Title: Toxoplasma gondii Transmembrane protein (TGGT1_279100)

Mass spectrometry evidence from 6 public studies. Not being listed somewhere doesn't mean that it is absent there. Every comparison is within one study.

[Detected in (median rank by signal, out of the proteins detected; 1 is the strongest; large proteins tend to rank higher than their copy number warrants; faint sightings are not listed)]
* cultured cells  rank 520 of 2600 (1 study)
* tachyzoites  rank 1300 of 4400 (3 studies, 680 to 1800)

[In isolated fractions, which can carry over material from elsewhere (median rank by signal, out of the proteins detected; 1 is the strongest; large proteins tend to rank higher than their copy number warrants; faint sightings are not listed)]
* tachyzoites, vesicle-depleted supernatant  rank 100 of 510 (1 study)
* tachyzoites, secreted proteins  rank 120 of 610 (1 study)
* tachyzoites, exosomes  rank 92 of 320 (1 study)
* tachyzoites, cytoskeleton  rank 160 of 980 (1 study)

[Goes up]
* iron depletion (deferoxamine) vs control [Toxoplasma gondii GT1 tachyzoites purified from infected human foreskin fibroblast cultures]: 2.2-fold (n=3)